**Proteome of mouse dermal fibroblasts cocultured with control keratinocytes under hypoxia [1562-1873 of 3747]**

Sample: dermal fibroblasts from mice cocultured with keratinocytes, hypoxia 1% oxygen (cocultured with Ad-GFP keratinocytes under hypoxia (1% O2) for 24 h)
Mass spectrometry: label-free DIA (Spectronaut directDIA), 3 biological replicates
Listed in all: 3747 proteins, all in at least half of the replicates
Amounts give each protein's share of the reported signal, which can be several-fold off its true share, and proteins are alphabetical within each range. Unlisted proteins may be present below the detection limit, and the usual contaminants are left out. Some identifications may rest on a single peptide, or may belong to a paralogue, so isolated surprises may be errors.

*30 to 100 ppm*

| Gene name | Description |
| --- | --- |
| Abcc1 | Multidrug resistance-associated protein 1 |
| Abcd3 | ATP-binding cassette sub-family D member 3 |
| Abhd4 | (Lyso)-N-acylphosphatidylethanolamine lipase |
| Acadm | Medium-chain specific acyl-CoA dehydrogenase, mitochondrial |
| Acads | Short-chain specific acyl-CoA dehydrogenase, mitochondrial |
| Acbd3 | Golgi resident protein GCP60 |
| Aco1 | Cytoplasmic aconitate hydratase |
| Adam9 | Disintegrin and metalloproteinase domain-containing protein 9 |
| Adpgk | ADP-dependent glucokinase |
| Adsl | Adenylosuccinate lyase |
| Agfg1 | Arf-GAP domain and FG repeat-containing protein 1 |
| Akr7a2 | Aflatoxin B1 aldehyde reductase member 2 |
| Alad | Delta-aminolevulinic acid dehydratase |
| Aldh7a1 | Alpha-aminoadipic semialdehyde dehydrogenase |
| Alg5 | Dolichyl-phosphate beta-glucosyltransferase |
| Angptl2 | Angiopoietin-related protein 2 |
| Ankfy1 | Rabankyrin-5 |
| Ano10 | Anoctamin-10 |
| Ano6 | Anoctamin-6 |
| Anpep | Aminopeptidase N |
| Ap1g1 | AP-1 complex subunit gamma-1 |
| Ap1m1 | AP-1 complex subunit mu-1 |
| Ap1s1 | AP-1 complex subunit sigma-1A |
| Ap3b1 | AP-3 complex subunit beta-1 |
| Ap3d1 | AP-3 complex subunit delta-1 |
| App | Amyloid-beta precursor protein |
| Appl1 | DCC-interacting protein 13-alpha |
| Arfgap2 | ADP-ribosylation factor GTPase-activating protein 2 |
| Arfgap3 | ADP-ribosylation factor GTPase-activating protein 3 |
| Arid4b | AT-rich interactive domain-containing protein 4B |
| Arih1 | E3 ubiquitin-protein ligase ARIH1 |
| Arpc5l | Actin-related protein 2/3 complex subunit 5-like protein |
| Arpin | Arpin |
| Arsa | Arylsulfatase A |
| Asl | Argininosuccinate lyase |
| Atp2b1 | Plasma membrane calcium-transporting ATPase 1 |
| Atp6v1g1 | V-type proton ATPase subunit G 1 |
| Atxn10 | Ataxin-10 |
| Bag6 | Large proline-rich protein BAG6 |
| Bcat2 | Branched-chain-amino-acid aminotransferase, mitochondrial |
| Btf3l4 | Transcription factor BTF3 homolog 4 |
| Carm1 | Histone-arginine methyltransferase CARM1 |
| Casp1 | Caspase-1 |
| Ccar2 | Cell cycle and apoptosis regulator protein 2 |
| Ccdc47 | PAT complex subunit CCDC47 |
| Ccdc6 | Coiled-coil domain-containing protein 6 |
| Cd109 | CD109 antigen |
| Cd47 | Leukocyte surface antigen CD47 |
| Cdc42bpb | Serine/threonine-protein kinase MRCK beta |
| Cdkn1b | Cyclin-dependent kinase inhibitor 1B |
| Celf1 | CUGBP Elav-like family member 1 |
| Cep170 | Centrosomal protein of 170 kDa |
| Cers2 | Ceramide synthase 2 |
| Chd4 | Chromodomain-helicase-DNA-binding protein 4 |
| Chmp1a | Charged multivesicular body protein 1a |
| Chmp2b | Charged multivesicular body protein 2b |
| Chmp3 | Charged multivesicular body protein 3 |
| Chordc1 | Cysteine and histidine-rich domain-containing protein 1 |
| Ciapin1 | Anamorsin |
| Ckap5 | Cytoskeleton-associated protein 5 |
| Clptm1 | Putative lipid scramblase CLPTM1 |
| Cnpy4 | Protein canopy homolog 4 |
| Cnrip1 | CB1 cannabinoid receptor-interacting protein 1 |
| Commd1 | COMM domain-containing protein 1 |
| Cops6 | COP9 signalosome complex subunit 6 |
| Cops8 | COP9 signalosome complex subunit 8 |
| Copz2 | Coatomer subunit zeta-2 |
| Cpox | Oxygen-dependent coproporphyrinogen-III oxidase, mitochondrial |
| Crkl | Crk-like protein |
| Csk | Tyrosine-protein kinase CSK |
| Csnk2a2 | Casein kinase II subunit alpha' |
| Cyb5b | Cytochrome b5 type B |
| Cyp1b1 | Cytochrome P450 1B1 |
| Cyp20a1 | Cytochrome P450 20A1 |
| Cyrib | CYFIP-related Rac1 interactor B |
| Dctn1 | Dynactin subunit 1 |
| Ddah2 | Putative hydrolase DDAH2 |
| Ddr2 | Discoidin domain-containing receptor 2 |
| Ddx46 | Probable ATP-dependent RNA helicase DDX46 |
| Des | Desmin |
| Dhrs4 | Dehydrogenase/reductase SDR family member 4 |
| Dhx29 | ATP-dependent RNA helicase DHX29 |
| Dpm1 | Dolichol-phosphate mannosyltransferase subunit 1 |
| Dpp7 | Dipeptidyl peptidase 2 |
| Drap1 | Dr1-associated corepressor |
| Ech1 | Delta(3,5)-Delta(2,4)-dienoyl-CoA isomerase, mitochondrial |
| Eci1 | Enoyl-CoA delta isomerase 1, mitochondrial |
| Ecm1 | Extracellular matrix protein 1 |
| Edc4 | Enhancer of mRNA-decapping protein 4 |
| Emc3 | ER membrane protein complex subunit 3 |
| Emc7 | Endoplasmic reticulum membrane protein complex subunit 7 |
| Eng | Endoglin |
| Erlin1 | Erlin-1 |
| Etfdh | Electron transfer flavoprotein-ubiquinone oxidoreductase, mitochondrial |
| Ethe1 | Persulfide dioxygenase ETHE1, mitochondrial |
| Ezr | Ezrin |
| F3 | Tissue factor |
| Fads3 | Fatty acid desaturase 3 |
| Fam168a | Protein FAM168A |
| Fam3c | Protein FAM3C |
| Farp1 | FERM, ARHGEF and pleckstrin domain-containing protein 1 |
| Fkbp8 | Peptidyl-prolyl cis-trans isomerase FKBP8 |
| Flot2 | Flotillin-2 |
| Fstl1 | Follistatin-related protein 1 |
| Fyn | Tyrosine-protein kinase Fyn |
| Fzd7 | Frizzled-7 |
| Gatd3 | Glutamine amidotransferase-like class 1 domain-containing protein 3, mitochondrial |
| Gfus | GDP-L-fucose synthase |
| Gja1 | Gap junction alpha-1 protein |
| Glmp | Glycosylated lysosomal membrane protein |
| Gnb4 | Guanine nucleotide-binding protein subunit beta-4 |
| Gnpnat1 | Glucosamine 6-phosphate N-acetyltransferase |
| Golim4 | Golgi integral membrane protein 4 |
| Gpc1 | Glypican-1 |
| Gpc6 | Glypican-6 |
| Grb10 | Growth factor receptor-bound protein 10 |
| Gsdmd | Gasdermin-D |
| Gusb | Beta-glucuronidase |
| Hccs | Holocytochrome c-type synthase |
| Hdhd2 | Haloacid dehalogenase-like hydrolase domain-containing protein 2 |
| Hebp1 | Heme-binding protein 1 |
| Hexb | Beta-hexosaminidase subunit beta |
| Hgs | Hepatocyte growth factor-regulated tyrosine kinase substrate |
| Hk2 | Hexokinase-2 |
| Hmgn2 | Non-histone chromosomal protein HMG-17 |
| Hnrnpdl | Heterogeneous nuclear ribonucleoprotein D-like |
| Hsd17b11 | Estradiol 17-beta-dehydrogenase 11 |
| Hspb8 | Heat shock protein beta-8 |
| Iap | IgE-binding protein |
| Ide | Insulin-degrading enzyme |
| Idh3g | Isocitrate dehydrogenase [NAD] subunit gamma 1, mitochondrial |
| Idi1 | Isopentenyl-diphosphate Delta-isomerase 1 |
| Ipo4 | Importin-4 |
| Ipo9 | Importin-9 |
| Irgm1 | Immunity-related GTPase family M protein 1 |
| Isg15 | Ubiquitin-like protein ISG15 |
| Itgb3 | Integrin beta-3 |
| Ivd | Isovaleryl-CoA dehydrogenase, mitochondrial |
| Jpt2 | Jupiter microtubule associated homolog 2 |
| Kct2 | Keratinocyte-associated transmembrane protein 2 |
| Kdelr1 | ER lumen protein-retaining receptor 1 |
| Kdsr | 3-ketodihydrosphingosine reductase |
| Krtcap2 | Dolichyl-diphosphooligosaccharide--protein glycosyltransferase subunit KCP2 |
| Lamc1 | Laminin subunit gamma-1 |
| Lamc2 | Laminin subunit gamma-2 |
| Larp1 | La-related protein 1 |
| Letm1 | Mitochondrial proton/calcium exchanger protein |
| Lgals7 | Galectin-7 |
| Lgals9 | Galectin-9 |
| Limd2 | LIM domain-containing protein 2 |
| Lin7c | Protein lin-7 homolog C |
| Lmcd1 | LIM and cysteine-rich domains protein 1 |
| Lpar1 | Lysophosphatidic acid receptor 1 |
| Lpcat3 | Lysophospholipid acyltransferase 5 |
| Lrpprc | Leucine-rich PPR motif-containing protein, mitochondrial |
| Lrrc47 | Leucine-rich repeat-containing protein 47 |
| Lsm12 | Protein LSM12 |
| Lsm14a | Protein LSM14 homolog A |
| Lsm2 | U6 snRNA-associated Sm-like protein LSm2 |
| Lsm7 | U6 snRNA-associated Sm-like protein LSm7 |
| Ltbp2 | Latent-transforming growth factor beta-binding protein 2 |
| Magt1 | Dolichyl-diphosphooligosaccharide--protein glycosyltransferase subunit MAGT1 |
| Maob | Amine oxidase [flavin-containing] B |
| Map2k3 | Dual specificity mitogen-activated protein kinase kinase 3 |
| Mat2b | Methionine adenosyltransferase 2 subunit beta |
| Mbnl1 | Muscleblind-like protein 1 |
| Mdp1 | Magnesium-dependent phosphatase 1 |
| Me2 | NAD-dependent malic enzyme, mitochondrial |
| Mfsd10 | Major facilitator superfamily domain-containing protein 10 |
| Mia3 | Transport and Golgi organization protein 1 homolog |
| Mical1 | [F-actin]-monooxygenase MICAL1 |
| Mob1b/Mob1a | MOB kinase activator 1B |
| Mtco1 | Cytochrome c oxidase subunit 1 |
| Mtx1 | Metaxin-1 |
| Myo1d | Unconventional myosin-Id |
| Naa50 | N-alpha-acetyltransferase 50 |
| Nae1 | NEDD8-activating enzyme E1 regulatory subunit |
| Nampt | Nicotinamide phosphoribosyltransferase |
| Naxe | NAD(P)H-hydrate epimerase |
| Ncln | BOS complex subunit NCLN |
| Ndrg2 | Protein NDRG2 |
| Ndufa11 | NADH dehydrogenase [ubiquinone] 1 alpha subcomplex subunit 11 |
| Ndufa12 | NADH dehydrogenase [ubiquinone] 1 alpha subcomplex subunit 12 |
| Ndufa6 | NADH dehydrogenase [ubiquinone] 1 alpha subcomplex subunit 6 |
| Ndufb3 | NADH dehydrogenase [ubiquinone] 1 beta subcomplex subunit 3 |
| Ndufb5 | NADH dehydrogenase [ubiquinone] 1 beta subcomplex subunit 5, mitochondrial |
| Ndufb7 | NADH dehydrogenase [ubiquinone] 1 beta subcomplex subunit 7 |
| Ndufs6 | NADH dehydrogenase [ubiquinone] iron-sulfur protein 6, mitochondrial |
| Ndufv2 | NADH dehydrogenase [ubiquinone] flavoprotein 2, mitochondrial |
| Necap2 | Adaptin ear-binding coat-associated protein 2 |
| Nop10 | H/ACA ribonucleoprotein complex subunit 3 |
| Nploc4 | Nuclear protein localization protein 4 homolog |
| Nrbp1 | Nuclear receptor-binding protein |
| Nucb2 | Nucleobindin-2 |
| Nudt5 | ADP-sugar pyrophosphatase |
| Numa1 | Nuclear mitotic apparatus protein 1 |
| Nup155 | Nuclear pore complex protein Nup155 |
| Nup214 | Nuclear pore complex protein Nup214 |
| Nup35 | Nucleoporin NUP35 |
| Osbpl9 | Oxysterol-binding protein-related protein 9 |
| Pabpn1 | Polyadenylate-binding protein 2 |
| Pafah1b3 | Platelet-activating factor acetylhydrolase IB subunit alpha1 |
| Paip1 | Polyadenylate-binding protein-interacting protein 1 |
| Pcyt1a | Choline-phosphate cytidylyltransferase A |
| Pdcd10 | Programmed cell death protein 10 |
| Pdcd5 | Programmed cell death protein 5 |
| Pef1 | Peflin |
| Pepd | Xaa-Pro dipeptidase |
| Pex14 | Peroxisomal membrane protein PEX14 |
| Pgm2 | Phosphopentomutase |
| Phc2 | Polyhomeotic-like protein 2 |
| Phldb2 | Pleckstrin homology-like domain family B member 2 |
| Pin1 | Peptidyl-prolyl cis-trans isomerase NIMA-interacting 1 |
| Pin4 | Peptidyl-prolyl cis-trans isomerase NIMA-interacting 4 |
| Pitrm1 | Presequence protease, mitochondrial |
| Pla2g15 | Lysosomal phospholipase A and acyltransferase |
| Pla2g4a | Cytosolic phospholipase A2 |
| Plcd1 | 1-phosphatidylinositol 4,5-bisphosphate phosphodiesterase delta-1 |
| Pofut2 | GDP-fucose protein O-fucosyltransferase 2 |
| Ppih | Peptidyl-prolyl cis-trans isomerase H |
| Ppm1a | Protein phosphatase 1A |
| Ppm1g | Protein phosphatase 1G |
| Ppp2cb | Serine/threonine-protein phosphatase 2A catalytic subunit beta isoform |
| Ppt1 | Palmitoyl-protein thioesterase 1 |
| Prkar1a | cAMP-dependent protein kinase type I-alpha regulatory subunit |
| Prpf40a | Pre-mRNA-processing factor 40 homolog A |
| Prrx1 | Paired mesoderm homeobox protein 1 |
| Psip1 | PC4 and SFRS1-interacting protein |
| Psme3 | Proteasome activator complex subunit 3 |
| Ptpn23 | Tyrosine-protein phosphatase non-receptor type 23 |
| Ptrh2 | Peptidyl-tRNA hydrolase 2, mitochondrial |
| Purb | Transcriptional regulator protein Pur-beta |
| Pycr2 | Pyrroline-5-carboxylate reductase 2 |
| Qki | KH domain-containing RNA-binding protein QKI |
| Rab23 | Ras-related protein Rab-23 |
| Rab34 | Ras-related protein Rab-34 |
| Rab35 | Ras-related protein Rab-35 |
| Rab8a | Ras-related protein Rab-8A |
| Rai14 | Ankycorbin |
| Ralb | Ras-related protein Ral-B |
| Ranbp2 | E3 SUMO-protein ligase RanBP2 |
| Rbbp7 | Histone-binding protein RBBP7 |
| Rbms2 | RNA-binding motif, single-stranded-interacting protein 2 |
| Rhob | Rho-related GTP-binding protein RhoB |
| Ric8a | Chaperone Ric-8A |
| Rragc | Ras-related GTP-binding protein C |
| Rsl1d1 | Ribosomal L1 domain-containing protein 1 |
| Samm50 | Sorting and assembly machinery component 50 homolog |
| Sap18 | Histone deacetylase complex subunit SAP18 |
| Scamp3 | Secretory carrier-associated membrane protein 3 |
| Scamp4 | Secretory carrier-associated membrane protein 4 |
| Sec23b | Protein transport protein Sec23B |
| Selenof | Selenoprotein F |
| Selenok | Selenoprotein K |
| Sephs1 | Selenide, water dikinase 1 |
| Septin5 | Septin-5 |
| Serpinf1 | Pigment epithelium-derived factor |
| Sgta | Small glutamine-rich tetratricopeptide repeat-containing protein alpha |
| Sh3kbp1 | SH3 domain-containing kinase-binding protein 1 |
| Sidt2 | SID1 transmembrane family member 2 |
| Skic8 | Superkiller complex protein 8 |
| Skp1 | S-phase kinase-associated protein 1 |
| Slc1a5 | Neutral amino acid transporter B(0) |
| Slc39a7 | Zinc transporter SLC39A7 |
| Smap1 | Stromal membrane-associated protein 1 |
| Smarcc2 | SWI/SNF complex subunit SMARCC2 |
| Smu1 | WD40 repeat-containing protein SMU1 |
| Snx5 | Sorting nexin-5 |
| Son | Protein SON |
| Sqstm1 | Sequestosome-1 |
| Srp68 | Signal recognition particle subunit SRP68 |
| Srsf10 | Serine/arginine-rich splicing factor 10 |
| Srsf5 | Serine/arginine-rich splicing factor 5 |
| Stk24 | Serine/threonine-protein kinase 24 |
| Stoml2 | Stomatin-like protein 2, mitochondrial |
| Strn3 | Striatin-3 |
| Stx7 | Syntaxin-7 |
| Sumo1 | Small ubiquitin-related modifier 1 |
| Sun2 | SUN domain-containing protein 2 |
| Supt16h | FACT complex subunit SPT16 |
| Tbcb | Tubulin-folding cofactor B |
| Tcerg1 | Transcription elongation regulator 1 |
| Timm50 | Mitochondrial import inner membrane translocase subunit TIM50 |
| Tma7 | Translation machinery-associated protein 7 |
| Tmed1 | Transmembrane emp24 domain-containing protein 1 |
| Tmed3 | Transmembrane emp24 domain-containing protein 3 |
| Tmem106b | Transmembrane protein 106B |
| Tmem123 | Porimin |
| Tmem19 | Transmembrane protein 19 |
| Tmem214 | Transmembrane protein 214 |
| Tmem263 | Transmembrane protein 263 |
| Tmsb10 | Thymosin beta-10 |
| Tollip | Toll-interacting protein |
| Tor3a | Torsin-3A |
| Tra2a | Transformer-2 protein homolog alpha |
| Trim25 | E3 ubiquitin/ISG15 ligase TRIM25 |
| Trip12 | E3 ubiquitin-protein ligase TRIP12 |
| Trnt1 | CCA tRNA nucleotidyltransferase 1, mitochondrial |
| Tsg101 | Tumor susceptibility gene 101 protein |
| Uba3 | NEDD8-activating enzyme E1 catalytic subunit |
| Ube2h | Ubiquitin-conjugating enzyme E2 H |
| Ufc1 | Ubiquitin-fold modifier-conjugating enzyme 1 |
| Uqcrb | Cytochrome b-c1 complex subunit 7 |
| Vamp7 | Vesicle-associated membrane protein 7 |
| Vamp8 | Vesicle-associated membrane protein 8 |
| Vta1 | Vacuolar protein sorting-associated protein VTA1 homolog |
| Xpot | Exportin-T |
| Xrn2 | 5'-3' exoribonuclease 2 |
| Yap1 | Transcriptional coactivator YAP1 |
| Yipf3 | Protein YIPF3 |
| Yipf5 | Protein YIPF5 |
| Zc2hc1a | Zinc finger C2HC domain-containing protein 1A |